**METTL2B tRNA N(3)-cytidine methyltransferase METTL2B in Homo sapiens [Q6P1Q9]**

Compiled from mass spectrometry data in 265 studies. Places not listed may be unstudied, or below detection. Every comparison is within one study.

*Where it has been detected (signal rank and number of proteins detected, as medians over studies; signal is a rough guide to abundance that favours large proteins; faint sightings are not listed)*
SK-MEL-239 cells: #910 of 4700 (1 study)
MCF7 and T47D cells: #1700 of 7400 (1 study)
SNU-C5 cells (Homo sapiens with Escherichia coli): #2500 of 9100 (1 study)
SNU-C5 cells: #2500 of 8000 (1 study)
embryoid bodies: #2700 of 9500 (1 study)
induced hepatocytes: #2100 of 5900 (1 study)
KM12L4a cells: #2100 of 5600 (1 study)
OCI-Ly1 cells: #2600 of 7900 (1 study)
JJN-3 cells: #2800 of 8400 (1 study)
SK-MEL-2 cells: #2500 of 6600 (1 study)
SCC61 cells: #1800 of 3300 (1 study)
A673 cells: #2500 of 6300 (1 study)
KBM-7 cells: #2800 of 7500 (1 study)
K562 cells: #2800 of 7000 (14 studies, middle half 2500 to 3100)
U937 cells: #2900 of 7300 (1 study)
KMS-34 cells: #2400 of 4700 (1 study)
neural progenitor cells: #3000 of 7500 (2 studies)
K029A cells: #2800 of 6600 (1 study)
Flp-In 293 cells: #3100 of 7700 (1 study)
LNCaP AI cells: #2900 of 6700 (1 study)
GSC456 glioblastoma stem cells: #3000 of 7000 (1 study)
urothelial cells (Homo sapiens with BK polyomavirus): #3100 of 7500 (1 study)
H1299 cells: #3200 of 7500 (2 studies, 2700 to 3600)
SK-BR-3 cells: #2800 of 5700 (2 studies, 2400 to 3200)
melanoma cells: #3200 of 7400 (1 study)
HEK293 cells: #3200 of 7100 (22 studies, middle half 2500 to 3800)
A375R cells: #2800 of 5600 (1 study)
A431 cells: #3400 of 7900 (1 study)
RC-K8 cells: #3400 of 7800 (1 study)
SW480 cells: #3500 of 8500 (2 studies, 3400 to 3700)
OPM-2 cells: #3500 of 8100 (1 study)
U-87 MG cells: #3400 of 7900 (2 studies, 2300 to 4600)
urothelial cells: #3300 of 7500 (1 study)
BLM cells: #3400 of 7700 (1 study)
HEK293T cells: #3300 of 7100 (16 studies, middle half 2600 to 4100)
SK-N-BE(2)-C cells: #2700 of 4700 (1 study)
pancreatic cancer cells: #3300 of 7000 (2 studies, 3200 to 3400)
HEK293 Flp-In cells: #3600 of 8400 (1 study)
HMC3 cells: #3600 of 8200 (1 study)
A375 cells: #3200 of 6800 (7 studies, 2200 to 4100)
naive pluripotent stem cells: #2600 of 4300 (1 study)
trophectoderm-like cells: #3700 of 8600 (1 study)
A2780 cells: #3500 of 7600 (2 studies, 3300 to 3600)
OCI-AML3 cells: #2700 of 4300 (1 study)
differentiated neural progenitor cells: #3100 of 5900 (1 study)
iPSC-derived midbrain progenitor cells: #3400 of 6700 (1 study)
Ramos cells: #3400 of 6800 (1 study)
SNU-423 cells: #3400 of 6600 (1 study)
NALM-6 cells: #3700 of 8100 (1 study)
HAP1 cells: #3600 of 7600 (5 studies, 3200 to 5300)
LS174T cells: #3200 of 6000 (1 study)
iPSC-derived cardiomyocyte differentiation culture: #2700 of 4400 (1 study)
T cells: #2600 of 4000 (1 study)
Kasumi-1 cells: #2700 of 4200 (1 study)
22Rv1 cells: #3200 of 6000 (3 studies, 3100 to 3900)
PSN1 cells: #3900 of 8900 (1 study)
induced pluripotent stem cells: #3700 of 7900 (10 studies, middle half 2800 to 3900)
PANC-1 cells: #3600 of 7200 (4 studies, 3300 to 4600)
THP-1 cells: #3400 of 6300 (4 studies, 3000 to 4100)
PC-3 cells: #3600 of 7200 (4 studies, 2700 to 4500)
MD55A3 cells: #3800 of 7700 (1 study)
HMy2.C1R cells: #3800 of 7700 (1 study)
MM.1S cells: #3200 of 5400 (5 studies, 2000 to 3600)
tumor pericytes: #3200 of 5600 (1 study)
MAST109 cells: #4100 of 8700 (1 study)
SH-SY5Y cells: #3800 of 7500 (9 studies, middle half 3700 to 4400)
Mast97 cells: #4100 of 8700 (1 study)
RKO cells: #3600 of 6600 (4 studies, 2300 to 4700)
skin fibroblasts: #3800 of 7300 (2 studies, 2000 to 5600)
T47D cells: #3400 of 5900 (3 studies, 2800 to 4400)
LX-2 cells: #3800 of 7300 (2 studies, 3100 to 4400)
KCNR cells: #4100 of 8700 (1 study)
LM2 cells: #3800 of 7400 (1 study)
MCF-7 cells: #3800 of 7200 (11 studies, middle half 2600 to 4200)
SK-N-BE(2) cells: #3900 of 7600 (1 study)
NCI-H929 cells: #4100 of 8500 (1 study)
embryonic stem cells: #4300 of 9300 (2 studies, 4100 to 4500)
renal proximal tubular epithelial cells: #3900 of 7500 (1 study)
LM3 cells: #3300 of 5300 (1 study)
MDA-MB-231 cells: #3700 of 6600 (11 studies, middle half 2900 to 4500)
U2OS cells: #3900 of 7400 (7 studies, 2000 to 5500)
WM239A cells: #3900 of 7200 (1 study)
GP2d cells: #3600 of 6200 (1 study)
SW620 cells: #3900 of 7200 (2 studies, 3700 to 4100)
prostate cancer cells: #4500 of 9600 (1 study)
SK-MEL-147 cells: #4100 of 8000 (1 study)
LPS141 cells: #3800 of 6600 (1 study)
AMO-1 cells: #3400 of 5300 (1 study)
A549 cells: #4000 of 7400 (10 studies, middle half 3500 to 4800)
renal proximal tubular epithelial cells (Homo sapiens with BK polyomavirus): #4000 of 7500 (1 study)
LP-1 cells: #4200 of 8100 (1 study)
iPSC-derived neuronal cells: #4100 of 7600 (1 study)
HPAC cells: #3700 of 6100 (1 study)
1BR3-hTERT cells: #4100 of 7400 (1 study)
umbilical vein endothelial cells: #3800 of 6500 (1 study)
HepG2 cells: #4200 of 7700 (3 studies, 3900 to 6000)
Ishikawa cells: #4000 of 6800 (1 study)
Huh7 cells (Homo sapiens with MERS coronavirus): #4000 of 6900 (1 study)
Panc 10.05 cells: #3600 of 5500 (1 study)
colon mucosa: #3400 of 4900 (1 study)
HT-29 cells: #4700 of 9100 (3 studies, 4400 to 6000)
Jurkat cells: #4100 of 7100 (10 studies, middle half 3400 to 4300)
Caco-2 cells: #3700 of 5800 (2 studies, 2400 to 5100)
MIA PaCa-2 cells: #3600 of 5200 (1 study)
colorectal cancer organoids: #3900 of 6200 (1 study)
kidney tubular epithelial cells: #4700 of 9200 (1 study)
primary hepatocytes: #3600 of 5400 (2 studies, 3400 to 3900)
HT-1080 cells: #4600 of 8500 (2 studies, 3700 to 5400)
DLD-1 cells: #4700 of 8900 (3 studies, 4600 to 5100)
NB1 cells: #4600 of 8300 (2 studies, 3700 to 5400)
lymphoma cell lines: #4800 of 9100 (1 study)
UM-UC-3 cells: #3600 of 5200 (1 study)
hTERT RPE-1 cells: #4400 of 7800 (2 studies, 4100 to 4800)
NCI-H292 cells: #3900 of 6000 (1 study)
NCI-H1568 cells: #4300 of 7200 (1 study)
colon cancer cells: #4000 of 6100 (1 study)
Huh7 cells: #4200 of 6900 (3 studies, 3800 to 5600)
LS1034 cells: #4500 of 7900 (1 study)
MOLT-4 cells: #4000 of 6100 (1 study)
A549 cells (Homo sapiens with Influenza A virus): #4800 of 8800 (2 studies, 4200 to 5400)
HCT116 cells: #4300 of 7000 (8 studies, middle half 3800 to 4500)
VCaP cells: #4300 of 7100 (1 study)
RCC4 cells: #4100 of 6300 (1 study)
Hep3B2.1-7 cells: #4200 of 6600 (1 study)
NCI-H1975 cells: #4600 of 7900 (1 study)
mammary xenograft tumor (Homo sapiens with Mus musculus): #4600 of 8100 (1 study)
induced neurons: #4600 of 8000 (2 studies, 4100 to 5100)
BT-549 cells: #4400 of 7200 (2 studies, 4100 to 4800)
SEM cells: #4800 of 8100 (1 study)
293T cells (Homo sapiens with Severe acute respiratory syndrome coronavirus 2): #4600 of 7600 (1 study)
293T cells: #4700 of 7600 (1 study)
AsPC-1 cells: #4400 of 6700 (1 study)
ovarian clear cell carcinoma cells: #4200 of 6100 (1 study)
iPSC-derived cardiomyocytes: #5700 of 11000 (1 study)
foreskin fibroblasts: #5100 of 9000 (1 study)
H441 cells: #4800 of 7700 (2 studies, 4400 to 5200)
OECM-1 cells: #4500 of 6700 (1 study)
1321N1 cells: #5700 of 11000 (1 study)
LNCaP cells: #4900 of 7700 (2 studies, 3800 to 5900)
SW1990 cells: #4600 of 7000 (1 study)
A549 cells (Homo sapiens with Simian adenovirus Y25 with Severe acute respiratory syndrome coronavirus 2): #4400 of 6400 (1 study)
MV4-11 cells: #4800 of 7400 (3 studies, 1600 to 5200)
mesangial cells: #4600 of 6800 (1 study)
cultured cancer cells: #5100 of 8300 (1 study)
iPSC-derived cardiac cells: #4700 of 6800 (1 study)
MCF10A cells: #5200 of 8300 (2 studies, 4500 to 5800)
MelJuSo cells: #4600 of 6700 (1 study)
NCI-H2030 cells: #5200 of 7900 (1 study)
T24 cells: #5100 of 7700 (2 studies, 3900 to 6400)
HaCaT cells: #5600 of 9000 (2 studies, 4900 to 6200)
gastric cancer cell lines: #5200 of 7500 (1 study)
ovarian tumor: #5700 of 8900 (1 study)
Caco-2 cells (Homo sapiens with Severe acute respiratory syndrome coronavirus 2): #5100 of 7400 (1 study)
Huh7 cells (Homo sapiens with Severe acute respiratory syndrome coronavirus 2): #5300 of 7600 (1 study)
Merkel cell carcinoma xenograft tumor (Homo sapiens with Mus musculus): #6600 of 11000 (1 study)
SK-MEL-28 cells: #6900 of 11000 (1 study)
colorectal tumor: #6800 of 10000 (1 study)
MDA-MB-468 cells: #7500 of 11000 (1 study)

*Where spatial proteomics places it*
cytosol: NCI-H1975 cells, HEK293 cells
cytosol, including cytoskeleton: MCF7 cells, U251 cells

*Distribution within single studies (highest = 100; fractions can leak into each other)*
SK-BR-3 cells 100, MCF7 cells 90, LCC2 cells 79, HCC1954 cells 68, down to HCC70 cells 37
T47D cells 100, MCF7 cells 95, CAL-51 cells 64, MDA-MB-157 cells 60, down to BT-20 cells 34
SK-N-AS cells 100, HEK293T cells 86, Jurkat cells 42, CAL-33 cells 31
K562 cells 100, MCF7 cells 92, A431 cells 81, BLM cells 72, down to NCI-H2030 cells 27
PANC-1 cells 100, HPAC cells 80, Panc 10.05 cells 76, AsPC-1 cells 54, down to MIA PaCa-2 cells 5
K562 cells 100, MOLM-16 cells 47, NOMO-1 cells 43
fractions of HEK293T cells: whole 100, microsomes 67, REEP5-positive ER membrane vesicles 39

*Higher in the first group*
human A375 melanoma cells | CR-1-31-B (10 nM, 36 h) vs DMSO | 1.6x (n=4)
BRAF-inhibitor-resistant human A375R melanoma cells selected with PLX4032 | CR-1-31-B (10 nM, 36 h) vs DMSO | 1.9x (n=4)
primary B cells isolated from human peripheral blood and cultured | EBV infection (2 days) vs uninfected | 4.8x (n=3)
primary B cells isolated from human peripheral blood and cultured | EBV infection (4 days) vs uninfected | 4x (n=3)
primary B cells isolated from human peripheral blood and cultured | EBV infection (7 days) vs uninfected | 4x (n=3)
primary B cells isolated from human peripheral blood and cultured | EBV infection (14 days) vs uninfected | 3.5x (n=3)
primary B cells isolated from human peripheral blood and cultured | EBV infection (28 days) vs uninfected | 3x (n=3)
human HCT116 colorectal cancer cells | BRG1 knockout after 8 months vs early time point | 1.3x (n=2)
induced hepatocytes differentiated from human iPSCs in culture vs human induced pluripotent stem cells | induced hepatocytes vs iPSCs, both control | 1.6x (n=5)
human induced pluripotent stem cells 201B7 vs human dermal fibroblasts HDF1388 in culture | iPSC 201B7 vs parental dermal fibroblasts | 5.9x (n=3)
human K029A melanoma cells | pitavastatin plus GGPP vs pitavastatin alone, in BRAF-inhibitor resistant cells | 1.3x (n=3)
IL-2 expanded human MAIT cells isolated from blood and cultured | stimulation (anti-CD3/CD28, IL-12, IL-18, 18 h) vs IL-2 only | 1.6x (n=4)
human PC3 prostate cancer cells vs human RWPE-1 benign prostate epithelial cells | PC3 prostate cancer cells vs benign RWPE-1 cells, both in MEM | 1.9x (n=3)
human induced pluripotent stem cell-derived retinal pigment epithelium monolayers | 12 h after enzymatic dissociation vs undissociated monolayer | 1.4x (n=3)
human induced pluripotent stem cell-derived retinal pigment epithelium monolayers | 48 h after enzymatic dissociation vs undissociated monolayer | 1.4x (n=3)
human WERI-RB1 retinoblastoma cells | etoposide-resistant WERI-ETOR vs parental WERI-RB1 | 1.8x (n=5)

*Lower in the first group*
human A375 melanoma cells | vemurafenib (24 h) vs untreated | 1.7x (n=3)
human A431 epidermoid carcinoma cells | gefitinib (48 h) vs untreated, both with BCL6 siRNA | 1.5x (n=3)
10-week cortical organoids differentiated from human induced pluripotent stem cells vs human induced pluripotent stem cells (UCLiOO017-A-1 line) | cortical organoids (IDMA medium) vs undifferentiated iPSCs | 11x (n=3)
human neural stem cells differentiated in culture for 14 days vs human neural stem cells in culture | 14 days of differentiation (PBS) vs undifferentiated | 2.8x (n=3)
embryoid bodies differentiated from human H9 embryonic stem cells vs human H9 embryonic stem cells | embryoid body differentiation vs undifferentiated stem cells | 1.3x (n=3)
human HCC827 lung adenocarcinoma cells | gefitinib-resistant HCC827/GR vs parental HCC827 | 1.5x (n=3)
human HEK293 cells | MRPS27 knockout vs wild type | quantified only in wild-type (n=4)
human HEK293T cells | chronic heat stress 39 °C for 1 day vs 37 °C, wild type | 1.6x (n=3)
human HEK293T cells | chronic heat stress 39 °C for 4 days vs 37 °C, wild type | 2.1x (n=3)
human HEK293T cells | chronic heat stress 39 °C for 1 day vs 37 °C, Hsp90α knockout | 2.8x (n=3)
human HEK293T cells | chronic heat stress 39 °C for 4 days vs 37 °C, Hsp90α knockout | 2.7x (n=3); this study has 2 more such comparisons
human HEK293T cells | DMAC1 knockout vs wild type | 1.8x (n=3)
human HEK293T cells | cysteine-free medium vs complete medium (24 h) | 1.8x (n=4)
human Huh7 hepatoma cells | 10 mM FAC with copper vs untreated | 1.7x (n=4)
proliferative early-passage human IMR90 lung fibroblasts | DMAG-17 (3 days) vs untreated | 1.7x (n=3)
human induced pluripotent stem cells differentiated into keratinocytes in culture | day 17 of differentiation vs day 0 | 1.9x (n=5)
human KOLF2.1J iPSCs differentiated into neurons in culture | day 3 of neuronal differentiation vs undifferentiated iPSCs | 1.9x (n=5)
human KOLF2.1J iPSCs differentiated into neurons in culture | day 7 of neuronal differentiation vs undifferentiated iPSCs | 1.8x (n=5)
human KOLF2.1J iPSCs differentiated into neurons in culture | day 10 of neuronal differentiation vs undifferentiated iPSCs | 1.9x (n=5)
human KOLF2.1J iPSCs differentiated into neurons in culture | day 14 of neuronal differentiation vs undifferentiated iPSCs | 1.9x (n=5); this study has 2 more such comparisons
human Ff-I01 iPSCs differentiated into hepatocyte-like cells in 2D culture | day 7 of differentiation vs day 0 iPSCs | 1.8x (n=3)
human Ff-I01 iPSCs differentiated into hepatocyte-like cells in 2D culture | day 9 of differentiation vs day 0 iPSCs | 1.9x (n=3)
human Ff-I01 iPSCs differentiated into hepatocyte-like cells in 2D culture | day 11 of differentiation vs day 0 iPSCs | 2.1x (n=3)
human Ff-I01 iPSCs differentiated into hepatocyte-like cells in 2D culture | day 13 of differentiation vs day 0 iPSCs | 2.7x (n=3); this study has 2 more such comparisons
human K029A melanoma cells | pitavastatin (24 h) vs DMSO, in BRAF-inhibitor resistant cells | 1.5x (n=3)
human K562 cells with SNORD127 gene inactivated | PMA vs untreated, in SNORD127-inactivated cells | 1.8x (n=3)
human K562 cells with SNORD91A gene inactivated | PMA vs untreated, in SNORD91A-inactivated cells | 1.5x (n=4)
immortalized human KM155C25 skeletal muscle satellite cells | differentiation day 1 (24 h) vs proliferating myoblasts (day -1) | 1.3x (n=3)
human LNCaP cells grown in charcoal-stripped serum medium | 10 nM R1881 vs ethanol vehicle | 2.5x (n=3)
cytosolic fraction of human MB135 myoblasts with inducible PABPN1 Ala16 | doxycycline-induced expanded PABPN1 (Ala16) vs vehicle | 1.6x (n=3)
human MDA-MB-231 breast cancer cells | palbociclib (7 days) vs DMSO, in serum-containing medium | 1.5x (n=2)
human MiaPaCa-2 pancreatic cancer cells | FT709 (10 µM, 24 h) vs DMSO | 1.6x (n=6)
human NB1 neuroblastoma cells | ALKAL2 with lorlatinib vs ALKAL2 alone, 24 h | 1.5x (n=2)
human NCI-H1944 lung adenocarcinoma cells | IFN-γ (48 h) vs no IFN-γ, both with PTP4A1 siRNA | 1.5x (n=3)
human PC3 cells | compound T (48 h) vs DMSO | 1.6x (n=3)
human ReNcell neural stem cells differentiated into neurons | day 18 vs day 0 of neuronal induction, 2D culture | 1.3x (n=2)
human ReNcell neural stem cells differentiated into neurons | day 3 vs day 0 of neuronal induction, 3D culture | 1.4x (n=2)
human SH-SY5Y neuroblastoma cells | differentiated vs undifferentiated, wild type | 1.5x (n=3)
human SH-SY5Y neuroblastoma cells | retinoic acid in 10% FBS for 6 days vs undifferentiated | 2.5x (n=3)
human SH-SY5Y neuroblastoma cells | retinoic acid then retinoic acid plus TPA in 10% FBS for 6 days vs undifferentiated | 2x (n=3)
human SH-SY5Y neuroblastoma cells | retinoic acid then retinoic acid plus TPA in 3% FBS for 6 days vs undifferentiated | 1.9x (n=3)
human SW1222 colorectal cancer cells | hypoxia vs normoxia, both at pH 6.4 | 1.6x (n=3)
human SW1222 colorectal cancer cells | acidic pH 6.4 vs pH 7.4, both in hypoxia | 1.5x (n=3)

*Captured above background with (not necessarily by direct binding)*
streptavidin pull-downs of biotinylated proteins from human HEK293 DPP9 knockout Flp-In T-REx cells | HA-miniTurboID-DPP9 S730A pull-down vs cells without bait, both with thapsigargin | quantified only in mTB-DPP9 S730A bait (n=2)

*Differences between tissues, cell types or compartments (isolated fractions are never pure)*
Homo sapiens CD4+ T cells | nucleus vs cytosol, resting cells | 2.9x lower (n=3)
Homo sapiens CD4+ T cells | membrane/organelle fraction vs cytosol, resting cells | 2.8x lower (n=3)
Homo sapiens | foreskin fibroblasts vs HS980 embryonic stem cells | 1.4x lower (n=3)
Homo sapiens | immortalized HCMEC/D3 cells vs primary HBMVEC | 1.7x higher (n=3)
Homo sapiens HEK293F cells | nuclear fraction vs cytoplasmic fraction | 2.9x lower (n=4)
human HEK293T cells expressing cleavable epitope-tagged REEP5 | microsomes vs cell lysate | 1.6x lower (n=3)
human HEK293T cells expressing cleavable epitope-tagged SEC61b | microsomes vs cell lysate | 1.4x lower (n=3)
human neural stem cells | nucleus vs cytosol | 2x lower (n=4)

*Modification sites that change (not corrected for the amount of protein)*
K66 acetylation (Q6P1Q9): human HAP1 cells | HDAC3 knockout with catalytically inactive HDAC3 vs wild type | 1.4x lower (n=3)
T152 phosphorylation (Q6P1Q9): human RPE1 epithelial cells | DYRK1B-SFB overexpression (doxycycline, 36 h) vs DYRK1B control line | 3x higher (n=2)
T154 phosphorylation (Q6P1Q9): human SW-480 colorectal adenocarcinoma cells | LB-100 (4 µM, 12 h) vs untreated | 1.6x higher (n=4)